**ARHGDIB Rho GDP-dissociation inhibitor 2, Bos taurus**

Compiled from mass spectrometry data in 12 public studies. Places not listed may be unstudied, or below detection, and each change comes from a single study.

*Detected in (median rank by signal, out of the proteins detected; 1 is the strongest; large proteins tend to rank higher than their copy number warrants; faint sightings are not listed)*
milk somatic cells	#75 of 1500 (1 study)
rumen wall	#95 of 560 (1 study)
testis	#620 of 4400 (1 study)
blood serum	#190 of 400 (1 study)
liver	#360 of 720 (1 study)
arcuate nucleus	#890 of 4300 (1 study)
kidney	#1400 of 5200 (1 study)
rumen epithelium	#1300 of 3000 (1 study)
anterior pituitary	#1500 of 3800 (1 study)
submandibular gland	#1600 of 3100 (1 study)
MDBK cells	#1700 of 3100 (1 study)
MDBK cells (Bos taurus with Caprine alphaherpesvirus 1)	#1700 of 3100 (1 study)

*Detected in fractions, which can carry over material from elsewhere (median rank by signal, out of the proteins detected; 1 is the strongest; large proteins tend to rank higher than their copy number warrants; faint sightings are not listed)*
BL20 cells, extracellular vesicles (Bos taurus with Theileria annulata)	#55 of 810 (1 study)

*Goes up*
estrous cycle day >18 vs day 13-17 (regression) — corpus luteum of German Fleckvieh dairy cows — 1.7x (n=8)